**Oryza sativa NEDD8-activating enzyme E1 regulatory subunit (LOC_Os03g60550)**

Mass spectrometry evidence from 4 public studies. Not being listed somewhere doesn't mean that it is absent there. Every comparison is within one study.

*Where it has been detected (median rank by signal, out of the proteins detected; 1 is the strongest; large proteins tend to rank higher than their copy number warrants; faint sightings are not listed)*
leaf (Oryza sativa with Magnaporthe oryzae)	#570 of 2300 (1 study)
leaf	#670 of 2900 (3 studies, 460 to 1700)
shoot	#1900 of 4300 (1 study)
shoot (Oryza sativa with Rhizoctonia solani)	#1900 of 4300 (1 study)